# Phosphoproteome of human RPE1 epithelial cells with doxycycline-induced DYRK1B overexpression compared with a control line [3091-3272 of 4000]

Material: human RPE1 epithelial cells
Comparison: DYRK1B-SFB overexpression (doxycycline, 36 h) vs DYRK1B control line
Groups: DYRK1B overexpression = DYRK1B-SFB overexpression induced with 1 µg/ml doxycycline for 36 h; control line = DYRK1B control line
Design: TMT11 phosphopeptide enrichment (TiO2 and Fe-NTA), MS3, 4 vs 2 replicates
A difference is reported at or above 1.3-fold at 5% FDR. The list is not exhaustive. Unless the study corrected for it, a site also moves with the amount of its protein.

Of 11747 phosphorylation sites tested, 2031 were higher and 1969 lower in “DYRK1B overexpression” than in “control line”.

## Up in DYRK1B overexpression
symbol,site,accession,protein_name,factor,consistent_replicates,q
RERE,S1266,Q9P2R6,Arginine-glutamic acid dipeptide repeats protein,1.4×,4/4,0.006
NSUN2,S456,Q08J23,RNA cytosine C(5)-methyltransferase NSUN2,1.4×,4/4,0.01
DYNC1LI1,S510,Q9Y6G9,Cytoplasmic dynein 1 light intermediate chain 1,1.4×,4/4,0.0002
NUP98,S625,P52948,Nuclear pore complex protein Nup98-Nup96,1.4×,4/4,0.005
CCDC93,S305,Q567U6,Coiled-coil domain-containing protein 93,1.4×,4/4,0.0004
ZDHHC5,S380,Q9C0B5,Palmitoyltransferase ZDHHC5,1.4×,4/4,0.002
IGF2R,S2347,P11717,Cation-independent mannose-6-phosphate receptor,1.4×,4/4,0.003
ARFGEF3,S2079,Q5TH69,Brefeldin A-inhibited guanine nucleotide-exchange protein 3,1.4×,4/4,0.004
PLEKHA6,S448,Q9Y2H5,Pleckstrin homology domain-containing family A member 6,1.4×,4/4,0.0008
NEMF,S831,O60524,Ribosome quality control complex subunit NEMF,1.4×,4/4,0.02
ITSN1,S978,Q15811,Intersectin-1,1.4×,4/4,0.0007
MAP1B,S1793,P46821,Microtubule-associated protein 1B,1.4×,4/4,0.001
BCLAF1,S264,Q9NYF8,Bcl-2-associated transcription factor 1,1.4×,4/4,0.002
PRDX2,S112,P32119,Peroxiredoxin-2,1.4×,4/4,0.0003
TFE3,S548,P19532,Transcription factor E3,1.4×,4/4,0.02
PLCB4,S891,Q15147,"1-phosphatidylinositol 4,5-bisphosphate phosphodiesterase beta-4",1.4×,4/4,0.01
DPH2,S488,Q9BQC3,2-(3-amino-3-carboxypropyl)histidine synthase subunit 2,1.4×,4/4,0.01
TBC1D23,S507,Q9NUY8,TBC1 domain family member 23,1.4×,4/4,0.03
SV2A,S45,Q7L0J3,Synaptic vesicle glycoprotein 2A,1.4×,4/4,0.02
EPS15L1,S593,Q9UBC2,Epidermal growth factor receptor substrate 15-like 1,1.4×,4/4,0.005
CBX8,S256,Q9HC52,Chromobox protein homolog 8,1.4×,4/4,0.005
SON,S283,P18583,Protein SON,1.4×,4/4,0.0002
WIZ,T1337,O95785,Protein Wiz,1.4×,4/4,0.02
CEP170,T644,Q5SW79,Centrosomal protein of 170 kDa,1.4×,4/4,0.002
AHNAK2,T298,Q8IVF2,Protein AHNAK2,1.4×,4/4,0.005
NCAPD3,S531,P42695,Condensin-2 complex subunit D3,1.4×,4/4,0.003
LMO7,S751,Q8WWI1,LIM domain only protein 7,1.4×,4/4,0.03
KSR1,T270,Q8IVT5,Kinase suppressor of Ras 1,1.4×,4/4,0.0002
PDE1C,S469,Q14123,"Dual specificity calcium/calmodulin-dependent 3',5'-cyclic nucleotide phosphodiesterase 1C",1.4×,4/4,0.0004
ZNF407,S994,Q9C0G0,Zinc finger protein 407,1.4×,4/4,0.02
ABLIM1,S452,O14639,Actin-binding LIM protein 1,1.4×,4/4,0.0003
WIPF2,S155,Q8TF74,WAS/WASL-interacting protein family member 2,1.4×,4/4,0.01
ATF1,S198,P18846,Cyclic AMP-dependent transcription factor ATF-1,1.4×,4/4,0.0006
SLC7A6OS,S302,Q96CW6,Probable RNA polymerase II nuclear localization protein SLC7A6OS,1.4×,4/4,0.003
CAPN2,T464,P17655,Calpain-2 catalytic subunit,1.4×,4/4,0.02
MARK3,S419,P27448,MAP/microtubule affinity-regulating kinase 3,1.4×,4/4,0.02
PFKFB3,S467,Q16875,"6-phosphofructo-2-kinase/fructose-2,6-bisphosphatase 3",1.4×,4/4,0.002
RAPGEF2,S959,Q9Y4G8,Rap guanine nucleotide exchange factor 2,1.4×,4/4,0.001
PSEN1,S366,P49768,Presenilin-1,1.4×,4/4,0.04
SAE1,S12,Q9UBE0,SUMO-activating enzyme subunit 1,1.4×,4/4,0.0006
SRRM2,S1124,Q9UQ35,Serine/arginine repetitive matrix protein 2,1.4×,4/4,0.004
CPSF7,T203,Q8N684,Cleavage and polyadenylation specificity factor subunit 7,1.4×,4/4,0.009
SPRED2,S206,Q7Z698,"Sprouty-related, EVH1 domain-containing protein 2",1.4×,4/4,0.001
ASH1L,S884,Q9NR48,Histone-lysine N-methyltransferase ASH1L,1.4×,4/4,0.0008
DYNC1H1,S4368,Q14204,Cytoplasmic dynein 1 heavy chain 1,1.4×,4/4,0.0002
ADD3,S681,Q9UEY8,Gamma-adducin,1.4×,4/4,0.002
STAU2,S416,Q9NUL3,Double-stranded RNA-binding protein Staufen homolog 2,1.4×,4/4,0.01
UBE2O,S515,Q9C0C9,(E3-independent) E2 ubiquitin-conjugating enzyme,1.4×,4/4,0.01
PLEKHG5,S193,O94827,Pleckstrin homology domain-containing family G member 5,1.4×,4/4,0.02
NCOA5,S21,Q9HCD5,Nuclear receptor coactivator 5,1.4×,4/4,0.0003
FGF2,S242,P09038,Fibroblast growth factor 2,1.4×,4/4,0.001
MAP1B,S1376,P46821,Microtubule-associated protein 1B,1.4×,4/4,0.0002
PLEKHA4,S164,Q9H4M7,Pleckstrin homology domain-containing family A member 4,1.4×,4/4,0.01
EEF2K,S445,O00418,Eukaryotic elongation factor 2 kinase,1.4×,4/4,0.001
GCFC2,S74,P16383,Intron Large complex component GCFC2,1.4×,4/4,0.003
MYBBP1A,S1290,Q9BQG0,Myb-binding protein 1A,1.4×,4/4,0.001
ATRX,S978,P46100,Transcriptional regulator ATRX,1.4×,4/4,0.0008
SSH1,S57,Q8WYL5,Protein phosphatase Slingshot homolog 1,1.4×,4/4,0.003
KANK2,S19,Q63ZY3,KN motif and ankyrin repeat domain-containing protein 2,1.4×,4/4,0.008
PPP1R12C,S453,Q9BZL4,Protein phosphatase 1 regulatory subunit 12C,1.4×,4/4,0.02
NONO,S262,Q15233,Non-POU domain-containing octamer-binding protein,1.4×,4/4,0.03
ZNF608,S1305,Q9ULD9,Zinc finger protein 608,1.4×,4/4,0.04
TNS1,T1209,Q9HBL0,Tensin-1,1.4×,4/4,0.009
SIK2,S587,Q9H0K1,Serine/threonine-protein kinase SIK2,1.4×,4/4,0.002
PTPN13,S2032,Q12923,Tyrosine-protein phosphatase non-receptor type 13,1.4×,4/4,0.0005
ALS2,S1335,Q96Q42,Alsin,1.4×,4/4,0.002
HTATSF1,S389,O43719,17S U2 SnRNP complex component HTATSF1,1.4×,4/4,0.001
PPFIBP1,S571,Q86W92,Liprin-beta-1,1.4×,4/4,0.02
EMSY,S1136,Q7Z589,BRCA2-interacting transcriptional repressor EMSY,1.4×,4/4,0.0004
CEP170,S1167,Q5SW79,Centrosomal protein of 170 kDa,1.4×,4/4,0.001
EML3,S156,Q32P44,Echinoderm microtubule-associated protein-like 3,1.4×,4/4,0.0008
HDAC3,T76,O15379,Histone deacetylase 3,1.4×,4/4,0.001
EEF1B2,S106,P24534,Elongation factor 1-beta,1.4×,4/4,0.0004
PLEKHN1,S559,Q494U1,Pleckstrin homology domain-containing family N member 1,1.4×,4/4,0.03
AAK1,T672 and/or T673,Q2M2I8,AP2-associated protein kinase 1,1.4×,4/4,0.005
AMOTL1,S720,Q8IY63,Angiomotin-like protein 1,1.4×,4/4,0.002
NAV3,S358,Q8IVL0,Neuron navigator 3,1.4×,4/4,0.0004
OGFR,S585,Q9NZT2,Opioid growth factor receptor,1.4×,4/4,0.04
RCC1,S11,P18754,Regulator of chromosome condensation,1.4×,4/4,0.0002
BEND3,S166,Q5T5X7,BEN domain-containing protein 3,1.4×,4/4,0.001
LRCH2,S315,Q5VUJ6,Leucine-rich repeat and calponin homology domain-containing protein 2,1.4×,4/4,0.04
OXR1,S202,Q8N573,Oxidation resistance protein 1,1.4×,4/4,0.009
SP4,S136,Q02446,Transcription factor Sp4,1.4×,4/4,0.02
NUDT9,S68,Q9BW91,"ADP-ribose pyrophosphatase, mitochondrial",1.4×,4/4,0.004
CENPQ,S50,Q7L2Z9,Centromere protein Q,1.4×,4/4,0.009
GIT1,S596,Q9Y2X7,ARF GTPase-activating protein GIT1,1.4×,4/4,0.04
USO1,S942,O60763,General vesicular transport factor p115,1.4×,4/4,0.001
TEX2,S196,Q8IWB9,Testis-expressed protein 2,1.4×,4/4,0.005
RELCH,S56,Q9P260,RAB11-binding protein RELCH,1.4×,4/4,0.02
ZNF106,S859,Q9H2Y7,Zinc finger protein 106,1.4×,4/4,0.03
MAP1A,S2022,P78559,Microtubule-associated protein 1A,1.4×,4/4,0.001

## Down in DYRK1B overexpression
symbol,residue,protein_id,protein,factor,consistent_replicates,q
CTNND1,Y904,O60716,Catenin delta-1,1.4×,4/4,0.007
MLF2,S240,Q15773,Myeloid leukemia factor 2,1.4×,4/4,0.0003
TUT4,S49,Q5TAX3,Terminal uridylyltransferase 4,1.4×,4/4,0.001
TP53BP1,S1067,Q12888,TP53-binding protein 1,1.4×,4/4,0.04
TP53BP1,S1068,Q12888,TP53-binding protein 1,1.4×,4/4,0.04
BCAR3,S375,O75815,Breast cancer anti-estrogen resistance protein 3,1.4×,4/4,0.0005
SPECC1,S241,Q5M775,Cytospin-B,1.4×,4/4,0.004
TOPBP1,S888,Q92547,DNA topoisomerase 2-binding protein 1,1.4×,4/4,0.008
MAP1B,S1653,P46821,Microtubule-associated protein 1B,1.4×,4/4,0.04
ASPH,S29,Q12797,Aspartyl/asparaginyl beta-hydroxylase,1.4×,4/4,0.001
ANKS1A,S626,Q92625,Ankyrin repeat and SAM domain-containing protein 1A,1.4×,4/4,0.01
ACIN1,S240,Q9UKV3,Apoptotic chromatin condensation inducer in the nucleus,1.4×,4/4,0.0002
SRRM2,S1517,Q9UQ35,Serine/arginine repetitive matrix protein 2,1.4×,4/4,0.004
ARHGAP21,S1669,Q5T5U3,Rho GTPase-activating protein 21,1.4×,4/4,0.004
TJP2,S130,Q9UDY2,Tight junction protein 2,1.4×,4/4,0.0007
SF3B1,T299,O75533,Splicing factor 3B subunit 1,1.4×,4/4,0.002
FADD,S194,Q13158,FAS-associated death domain protein,1.4×,4/4,0.0002
OSBPL3,S372,Q9H4L5,Oxysterol-binding protein-related protein 3,1.4×,4/4,0.002
MAP1B,S1779,P46821,Microtubule-associated protein 1B,1.4×,4/4,0.001
PPIG,S546,Q13427,Peptidyl-prolyl cis-trans isomerase G,1.4×,4/4,0.03
VIM,S47,P08670,Vimentin,1.4×,4/4,0.008
PHF12,T671,Q96QT6,PHD finger protein 12,1.4×,4/4,0.006
DLC1,S946,Q96QB1,Rho GTPase-activating protein 7,1.4×,4/4,0.02
CDK12,S420,Q9NYV4,Cyclin-dependent kinase 12,1.4×,4/4,0.01
CCNL2,S369,Q96S94,Cyclin-L2,1.4×,4/4,0.005
NAV1,S305,Q8NEY1,Neuron navigator 1,1.4×,4/4,0.03
FOXC2,T280,Q99958,Forkhead box protein C2,1.4×,4/4,0.0003
DHX36,S17,Q9H2U1,ATP-dependent DNA/RNA helicase DHX36,1.4×,4/4,0.05
SCAF11,S338,Q99590,Protein SCAF11,1.4×,4/4,0.02
LIN9,T91,Q5TKA1,Protein lin-9 homolog,1.4×,4/4,0.01
DKC1,S453,O60832,H/ACA ribonucleoprotein complex subunit DKC1,1.4×,4/4,0.001
CASZ1,S874,Q86V15,Zinc finger protein castor homolog 1,1.4×,4/4,0.04
AHNAK,S3411,Q09666,Neuroblast differentiation-associated protein AHNAK,1.4×,4/4,0.001
UBAP2L,S608,Q14157,Ubiquitin-associated protein 2-like,1.4×,4/4,0.002
ATG9A,S738,Q7Z3C6,Autophagy-related protein 9A,1.4×,4/4,0.0003
RRP1B,S245,Q14684,Ribosomal RNA processing protein 1 homolog B,1.4×,4/4,0.003
PHACTR2,S522,O75167,Phosphatase and actin regulator 2,1.4×,4/4,0.0007
NHERF1,S280,O14745,Na(+)/H(+) exchange regulatory cofactor NHE-RF1,1.4×,4/4,0.02
ZNF512B,S665,Q96KM6,Zinc finger protein 512B,1.4×,4/4,0.003
CAMSAP2,S462,Q08AD1,Calmodulin-regulated spectrin-associated protein 2,1.4×,4/4,0.002
MAST4,S1384,O15021,Microtubule-associated serine/threonine-protein kinase 4,1.4×,4/4,0.001
ZBTB38,S307,Q8NAP3,Zinc finger and BTB domain-containing protein 38,1.4×,4/4,0.01
MKI67,S3041,P46013,Proliferation marker protein Ki-67,1.4×,4/4,0.0003
TACC2,S2317,O95359,Transforming acidic coiled-coil-containing protein 2,1.4×,4/4,0.004
PRRC2B,S388,Q5JSZ5,Protein PRRC2B,1.4×,4/4,0.0002
HDLBP,S35,Q00341,Vigilin,1.4×,4/4,0.007
SETD2,S614,Q9BYW2,Histone-lysine N-methyltransferase SETD2,1.4×,4/4,0.02
RAB34,S241,Q9BZG1,Ras-related protein Rab-34,1.4×,4/4,0.01
PRDM8,S375,Q9NQV8,PR domain zinc finger protein 8,1.4×,4/4,0.02
CLASP1,S636,Q7Z460,CLIP-associating protein 1,1.4×,4/4,0.008
CHAF1A,S772,Q13111,Chromatin assembly factor 1 subunit A,1.4×,4/4,0.0009
PITPNM1,S300,O00562,Membrane-associated phosphatidylinositol transfer protein 1,1.4×,4/4,0.006
FOXC2,S232,Q99958,Forkhead box protein C2,1.4×,4/4,0.006
FLYWCH1,S699,Q4VC44,FLYWCH-type zinc finger-containing protein 1,1.4×,4/4,0.04
NHS,S415,Q6T4R5,Actin remodeling regulator NHS,1.4×,4/4,0.007
WAC,S53,Q9BTA9,WW domain-containing adapter protein with coiled-coil,1.4×,4/4,0.0003
ZC3H13,S986,Q5T200,Zinc finger CCCH domain-containing protein 13,1.4×,4/4,0.002
NELFA,S225,Q9H3P2,Negative elongation factor A,1.4×,4/4,0.001
CFL1,S23,P23528,Cofilin-1,1.4×,4/4,0.02
STAU2,S440,Q9NUL3,Double-stranded RNA-binding protein Staufen homolog 2,1.4×,4/4,0.03
SRRM2,S2706,Q9UQ35,Serine/arginine repetitive matrix protein 2,1.4×,4/4,0.0004
TNS1,S558,Q9HBL0,Tensin-1,1.4×,4/4,0.009
PBXIP1,S43,Q96AQ6,Pre-B-cell leukemia transcription factor-interacting protein 1,1.4×,4/4,0.004
ARHGAP29,S552,Q52LW3,Rho GTPase-activating protein 29,1.4×,4/4,0.02
HDAC7,S595,Q8WUI4,Histone deacetylase 7,1.4×,4/4,0.002
DPYSL3,S522,Q14195,Dihydropyrimidinase-related protein 3,1.4×,4/4,0.002
ARFGEF1,S396,Q9Y6D6,Brefeldin A-inhibited guanine nucleotide-exchange protein 1,1.4×,4/4,0.005
SIN3A,T1111,Q96ST3,Paired amphipathic helix protein Sin3a,1.4×,4/4,0.001
AKAP13,S1507,Q12802,A-kinase anchor protein 13,1.4×,4/4,0.003
MAP7D1,S125,Q3KQU3,MAP7 domain-containing protein 1,1.4×,4/4,0.0004
PHF2,S905,O75151,Lysine-specific demethylase PHF2,1.4×,4/4,0.002
NIPBL,T2663,Q6KC79,Nipped-B-like protein,1.4×,4/4,0.01
DDX41,S21,Q9UJV9,Probable ATP-dependent RNA helicase DDX41,1.4×,4/4,0.0006
PSEN2,S22,P49810,Presenilin-2,1.4×,4/4,0.01
GPATCH4,S130,Q5T3I0,G patch domain-containing protein 4,1.4×,4/4,0.02
PCYT2,T342,Q99447,Ethanolamine-phosphate cytidylyltransferase,1.4×,4/4,0.01
LIG1,T233,P18858,DNA ligase 1,1.4×,4/4,0.006
TTC33,S197,Q6PID6,Tetratricopeptide repeat protein 33,1.4×,4/4,0.001
KANSL3,S523,Q9P2N6,KAT8 regulatory NSL complex subunit 3,1.4×,4/4,0.008
GTF3C1,S1062,Q12789,General transcription factor 3C polypeptide 1,1.4×,4/4,0.001
DIDO1,S1714,Q9BTC0,Death-inducer obliterator 1,1.4×,4/4,0.02
MYBL1,S458,P10243,Myb-related protein A,1.4×,4/4,0.004
TJP2,S266,Q9UDY2,Tight junction protein 2,1.4×,4/4,0.0003
SPAG9,S268,O60271,C-Jun-amino-terminal kinase-interacting protein 4,1.4×,4/4,0.002
PRKD3,S213,O94806,Serine/threonine-protein kinase D3,1.4×,4/4,0.03
PLEKHF1,S227,Q96S99,Pleckstrin homology domain-containing family F member 1,1.4×,4/4,0.001
SRP19,S135,P09132,Signal recognition particle 19 kDa protein,1.4×,4/4,0.0005
FRYL,S1957,O94915,Protein furry homolog-like,1.4×,4/4,0.002
SNTB1,S219,Q13884,Beta-1-syntrophin,1.4×,4/4,0.0005
SCAF1,S738,Q9H7N4,"Splicing factor, arginine/serine-rich 19",1.4×,4/4,0.001
MARK3,S499,P27448,MAP/microtubule affinity-regulating kinase 3,1.4×,4/4,0.01